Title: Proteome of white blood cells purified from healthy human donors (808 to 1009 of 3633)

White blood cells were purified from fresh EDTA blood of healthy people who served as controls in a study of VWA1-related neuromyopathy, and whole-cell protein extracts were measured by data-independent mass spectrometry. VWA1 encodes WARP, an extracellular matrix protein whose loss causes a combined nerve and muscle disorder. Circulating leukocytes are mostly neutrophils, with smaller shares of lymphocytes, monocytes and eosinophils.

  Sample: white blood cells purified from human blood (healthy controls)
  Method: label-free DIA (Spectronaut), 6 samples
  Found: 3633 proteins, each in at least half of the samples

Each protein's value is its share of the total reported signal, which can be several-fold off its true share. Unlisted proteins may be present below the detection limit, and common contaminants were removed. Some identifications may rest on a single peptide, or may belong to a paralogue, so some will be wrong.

Glutaminyl-peptide cyclotransferase (QPCT): 58 ppm; CKLF-like MARVEL transmembrane domain-containing protein 6 (CMTM6): 58 ppm; Serine/threonine-protein kinase TAO3 (TAOK3): 58 ppm; Src kinase-associated phosphoprotein 2 (SKAP2): 58 ppm; Immunoglobulin heavy constant mu (IGHM): 58 ppm; Serine/threonine-protein kinase 10 (STK10): 58 ppm; Very long-chain specific acyl-CoA dehydrogenase, mitochondrial (ACADVL): 58 ppm; Lipopolysaccharide-responsive and beige-like anchor protein (LRBA): 58 ppm; Transforming growth factor beta-1 proprotein (TGFB1): 58 ppm; Protein disulfide-isomerase A4 (PDIA4): 58 ppm; DnaJ homolog subfamily C member 8 (DNAJC8): 58 ppm; High mobility group protein B3 (HMGB3): 58 ppm; Monoglyceride lipase (MGLL): 58 ppm; Proteasome subunit beta type-9 (PSMB9): 58 ppm; Engulfment and cell motility protein 1 (ELMO1): 58 ppm; S-phase kinase-associated protein 1 (SKP1): 58 ppm; Acyl-protein thioesterase 1 (LYPLA1): 58 ppm; Syntaxin-11 (STX11): 57 ppm; Choline/ethanolaminephosphotransferase 1 (CEPT1): 57 ppm; Serine/threonine-protein phosphatase PP1-alpha catalytic subunit (PPP1CA): 57 ppm; UV excision repair protein RAD23 homolog A (RAD23A): 57 ppm; Formin-binding protein 1 (FNBP1): 57 ppm; Bcl-2-like protein 13 (BCL2L13): 57 ppm; Ubiquitin carboxyl-terminal hydrolase isozyme L3 (UCHL3): 56 ppm.
Type-1 angiotensin II receptor-associated protein (AGTRAP): 56 ppm; Coronin-1B (CORO1B): 56 ppm; Proteasome subunit beta type-3 (PSMB3): 56 ppm; Histidine--tRNA ligase, cytoplasmic (HARS1): 56 ppm; Aspartate--tRNA ligase, cytoplasmic (DARS1): 56 ppm; Splicing factor 3B subunit 1 (SF3B1): 56 ppm; Galectin-related protein (LGALSL): 56 ppm; Phospholipid scramblase 1 (PLSCR1): 56 ppm; Kinesin-1 heavy chain (KIF5B): 56 ppm; Lysophosphatidylcholine acyltransferase 2 (LPCAT2): 56 ppm; Phosphatidylinositol 3-kinase regulatory subunit alpha (PIK3R1): 56 ppm; Nucleolin (NCL): 56 ppm; C5a anaphylatoxin chemotactic receptor 1 (C5AR1): 56 ppm; DnaJ homolog subfamily C member 3 (DNAJC3): 56 ppm; ATP-citrate synthase (ACLY): 55 ppm; D-aminoacyl-tRNA deacylase 1 (DTD1): 55 ppm; Poly(U)-binding-splicing factor PUF60 (PUF60): 55 ppm; Utrophin (UTRN): 55 ppm; Long-chain-fatty-acid--CoA ligase 1 (ACSL1): 55 ppm; Large ribosomal subunit protein eL32 (RPL32): 55 ppm; Eukaryotic peptide chain release factor subunit 1 (ETF1): 55 ppm; Eukaryotic translation initiation factor 3 subunit L (EIF3L): 55 ppm; SUN domain-containing protein 2 (SUN2): 55 ppm; Stromal interaction molecule 1 (STIM1): 55 ppm.
Estradiol 17-beta-dehydrogenase 11 (HSD17B11): 55 ppm; Adenylosuccinate synthetase isozyme 2 (ADSS2): 55 ppm; NADH dehydrogenase [ubiquinone] 1 beta subcomplex subunit 10 (NDUFB10): 54 ppm; Cytochrome c oxidase subunit 5A, mitochondrial (COX5A): 54 ppm; Replication protein A 70 kDa DNA-binding subunit (RPA1): 54 ppm; Tyrosine-protein kinase SYK (SYK): 54 ppm; Dedicator of cytokinesis protein 2 (DOCK2): 54 ppm; Torsin-1A-interacting protein 1 (TOR1AIP1): 54 ppm; D-beta-hydroxybutyrate dehydrogenase, mitochondrial (BDH1): 54 ppm; UMP-CMP kinase (CMPK1): 54 ppm; Tetraspanin-14 (TSPAN14): 54 ppm; Parkinson disease protein 7 (PARK7): 54 ppm; Non-POU domain-containing octamer-binding protein (NONO): 53 ppm; Phospholipid hydroperoxide glutathione peroxidase GPX4 (GPX4): 53 ppm; Peroxiredoxin-2 (PRDX2): 53 ppm; HLA class I histocompatibility antigen, alpha chain E (HLA-E): 53 ppm; High mobility group nucleosome-binding domain-containing protein 4 (HMGN4): 53 ppm; Integrin alpha-L (ITGAL): 53 ppm; Proto-oncogene vav (VAV1): 53 ppm; Dual specificity tyrosine-phosphorylation-regulated kinase 4 (DYRK4): 53 ppm; H/ACA ribonucleoprotein complex subunit 1 (GAR1): 53 ppm; Aminopeptidase B (RNPEP): 53 ppm; Coiled-coil domain-containing protein 141 (CCDC141): 52 ppm; Tyrosine-protein kinase CSK (CSK): 52 ppm.
Ras-related GTP-binding protein A (RRAGA): 52 ppm; ATPase family AAA domain-containing protein 3A (ATAD3A): 52 ppm; PITH domain-containing protein 1 (PITHD1): 52 ppm; 26S proteasome non-ATPase regulatory subunit 3 (PSMD3): 52 ppm; BCL2/adenovirus E1B 19 kDa protein-interacting protein 2 (BNIP2): 52 ppm; Ragulator complex protein LAMTOR4 (LAMTOR4): 52 ppm; GTP-binding protein Rheb (RHEB): 52 ppm; Synaptotagmin-like protein 1 (SYTL1): 52 ppm; Diphosphoinositol polyphosphate phosphohydrolase 1 (NUDT3): 52 ppm; WD repeat domain phosphoinositide-interacting protein 2 (WIPI2): 52 ppm; RAS protein activator like-3 (RASAL3): 52 ppm; Protein mono-ADP-ribosyltransferase PARP8 (PARP8): 52 ppm; Translocating chain-associated membrane protein 1 (TRAM1): 52 ppm; cAMP-dependent protein kinase type I-alpha regulatory subunit (PRKAR1A): 52 ppm; Drebrin-like protein (DBNL): 51 ppm; Transcobalamin-1 (TCN1): 51 ppm; Eukaryotic translation initiation factor 5A-1 (EIF5A): 51 ppm; Vacuolar protein-sorting-associated protein 25 (VPS25): 51 ppm; FH1/FH2 domain-containing protein 1 (FHOD1): 51 ppm; Bifunctional purine biosynthesis protein ATIC (ATIC): 51 ppm; Host cell factor 1 (HCFC1): 51 ppm; Catenin alpha-1 (CTNNA1): 51 ppm; Serine hydroxymethyltransferase, mitochondrial (SHMT2): 51 ppm; Rho guanine nucleotide exchange factor 1 (ARHGEF1): 51 ppm.
Ubiquitin-conjugating enzyme E2 K (UBE2K): 50 ppm; Mammalian ependymin-related protein 1 (EPDR1): 50 ppm; Aldehyde dehydrogenase family 16 member A1 (ALDH16A1): 50 ppm; Glia maturation factor gamma (GMFG): 50 ppm; Protein DEK (DEK): 50 ppm; Chromobox protein homolog 3 (CBX3): 50 ppm; General transcription factor 3C polypeptide 4 (GTF3C4): 50 ppm; General vesicular transport factor p115 (USO1): 50 ppm; Protein TMED8 (TMED8): 50 ppm; Lymphocyte-specific protein 1 (LSP1): 50 ppm; Heparanase (HPSE): 50 ppm; Thioredoxin domain-containing protein 12 (TXNDC12): 50 ppm; Translocon-associated protein subunit alpha (SSR1): 50 ppm; Thromboxane-A synthase (TBXAS1): 50 ppm; Choline transporter-like protein 1 (SLC44A1): 50 ppm; Vesicle-fusing ATPase (NSF): 50 ppm; Endoplasmic reticulum resident protein 44 (ERP44): 50 ppm; Receptor-type tyrosine-protein phosphatase epsilon (PTPRE): 50 ppm; Allograft inflammatory factor 1 (AIF1): 49 ppm; Proteasome subunit beta type-4 (PSMB4): 49 ppm; Exportin-1 (XPO1): 49 ppm; Ras-related protein Rap-2b (RAP2B): 49 ppm; Erlin-1 (ERLIN1): 49 ppm; Protein 4.1 (EPB41): 49 ppm.
Apolipoprotein A-I (APOA1): 49 ppm; Thiosulfate:glutathione sulfurtransferase (TSTD1): 49 ppm; Cytochrome c oxidase subunit 5B, mitochondrial (COX5B): 49 ppm; Unconventional myosin-XVIIIa (MYO18A): 49 ppm; Dipeptidyl peptidase 3 (DPP3): 49 ppm; PRA1 family protein 2 (PRAF2): 49 ppm; Pre-mRNA-processing-splicing factor 8 (PRPF8): 49 ppm; AP-2 complex subunit mu (AP2M1): 49 ppm; Proteasome subunit alpha type-5 (PSMA5): 49 ppm; ATP synthase F(0) complex subunit a (MT-ATP6): 48 ppm; DNA topoisomerase 1 (TOP1): 48 ppm; Ras GTPase-activating-like protein IQGAP2 (IQGAP2): 48 ppm; Protein RER1 (RER1): 48 ppm; Tyrosine-protein kinase Fes/Fps (FES): 48 ppm; Clathrin interactor 1 (CLINT1): 48 ppm; Protein transport protein Sec23A (SEC23A): 48 ppm; TBC1 domain family member 22A (TBC1D22A): 48 ppm; Ras-related protein Rab-33B (RAB33B): 48 ppm; 2',3'-cyclic-nucleotide 3'-phosphodiesterase (CNP): 48 ppm; Transmembrane protein 40 (TMEM40): 47 ppm; U1 small nuclear ribonucleoprotein 70 kDa (SNRNP70): 47 ppm; NPC intracellular cholesterol transporter 2 (NPC2): 47 ppm; C-type lectin domain family 12 member A (CLEC12A): 47 ppm; Sortilin-related receptor (SORL1): 47 ppm.
Aldo-keto reductase family 1 member C3 (AKR1C3/AKR1C2/AKR1C1): 47 ppm; NSFL1 cofactor p47 (NSFL1C): 47 ppm; Integrin alpha-6 (ITGA6): 47 ppm; AP-3 complex subunit delta-1 (AP3D1): 47 ppm; Small ribosomal subunit protein eS17 (RPS17): 47 ppm; Phosphatidylinositol 3,4,5-trisphosphate 5-phosphatase 1 (INPP5D): 46 ppm; Heterogeneous nuclear ribonucleoprotein F (HNRNPF): 46 ppm; 26S proteasome regulatory subunit 6B (PSMC4): 46 ppm; Protein YIF1B (YIF1B): 46 ppm; Tryptophan--tRNA ligase, cytoplasmic (WARS1): 46 ppm; DNA damage-binding protein 1 (DDB1): 46 ppm; 6-phosphogluconolactonase (PGLS): 46 ppm; Small ribosomal subunit protein eS24 (RPS24): 46 ppm; Protein phosphatase 1 regulatory subunit 12A (PPP1R12A): 46 ppm; Ras-related protein Rab-32 (RAB32): 46 ppm; Enolase-phosphatase E1 (ENOPH1): 46 ppm; RAS guanyl-releasing protein 2 (RASGRP2): 46 ppm; Ubiquitin thioesterase OTUB1 (OTUB1): 46 ppm; ATPase inhibitor, mitochondrial (ATP5IF1): 46 ppm; Guanine nucleotide exchange factor MSS4 (RABIF): 46 ppm; Stimulator of interferon genes protein (STING1): 45 ppm; Large ribosomal subunit protein eL31 (RPL31): 45 ppm; Drebrin (DBN1): 45 ppm; HLA class II histocompatibility antigen, DRB1 beta chain (HLA-DRB1): 45 ppm.
BRI3-binding protein (BRI3BP): 45 ppm; 26S proteasome non-ATPase regulatory subunit 1 (PSMD1): 45 ppm; Polyadenylate-binding protein 2 (PABPN1): 45 ppm; Tumor necrosis factor alpha-induced protein 8 (TNFAIP8): 45 ppm; Mesencephalic astrocyte-derived neurotrophic factor (MANF): 45 ppm; Sterol carrier protein 2 (SCP2): 45 ppm; N(4)-(beta-N-acetylglucosaminyl)-L-asparaginase (AGA): 45 ppm; Mitochondrial adenyl nucleotide antiporter SLC25A24 (SLC25A24): 45 ppm; Glutathione S-transferase Mu 1 (GSTM1): 45 ppm; NLR family CARD domain-containing protein 4 (NLRC4): 45 ppm; Vesicle-associated membrane protein-associated protein A (VAPA): 45 ppm; Ubiquitin-like protein NEDD8 (NEDD8): 45 ppm; Junctional adhesion molecule C (JAM3): 44 ppm; Peptidyl-prolyl cis-trans isomerase FKBP3 (FKBP3): 44 ppm; Mast cell-expressed membrane protein 1 (MCEMP1): 44 ppm; IST1 homolog (IST1): 44 ppm; Secretory carrier-associated membrane protein 2 (SCAMP2): 44 ppm; Adhesion G protein-coupled receptor G3 (ADGRG3): 44 ppm; NADH dehydrogenase [ubiquinone] iron-sulfur protein 5 (NDUFS5): 44 ppm; Osteoclast-stimulating factor 1 (OSTF1): 44 ppm; Dihydropteridine reductase (QDPR): 44 ppm; Coatomer subunit gamma-1 (COPG1): 44 ppm; Derlin-1 (DERL1): 44 ppm; ATP synthase F(1) complex subunit gamma, mitochondrial (ATP5F1C): 44 ppm.
Rab-like protein 3 (RABL3): 44 ppm; Large ribosomal subunit protein eL38 (RPL38): 44 ppm; Protein tyrosine phosphatase type IVA 2 (PTP4A2): 44 ppm; Fructose-bisphosphate aldolase C (ALDOC): 44 ppm; NADH dehydrogenase [ubiquinone] 1 alpha subcomplex subunit 9, mitochondrial (NDUFA9): 44 ppm; Calcium-binding protein 39 (CAB39): 44 ppm; Paraspeckle component 1 (PSPC1): 44 ppm; Coatomer subunit beta' (COPB2): 43 ppm; ATP synthase peripheral stalk subunit OSCP, mitochondrial (ATP5PO): 43 ppm; Cysteine and glycine-rich protein 1 (CSRP1): 43 ppm.